Phosphatidylethanolamine-binding protein 1 (I79_001211), Cricetulus griseus

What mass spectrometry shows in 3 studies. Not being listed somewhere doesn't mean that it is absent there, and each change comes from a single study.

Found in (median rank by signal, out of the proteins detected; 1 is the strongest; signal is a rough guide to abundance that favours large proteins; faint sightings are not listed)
CHO cells	#53 of 1100 (1 study)
V79 cells	#120 of 2200 (1 study)

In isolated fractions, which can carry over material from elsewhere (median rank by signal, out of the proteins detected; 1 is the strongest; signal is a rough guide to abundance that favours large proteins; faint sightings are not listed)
CHO cells, subcellular fractions pooled	#230 of 4600 (1 study)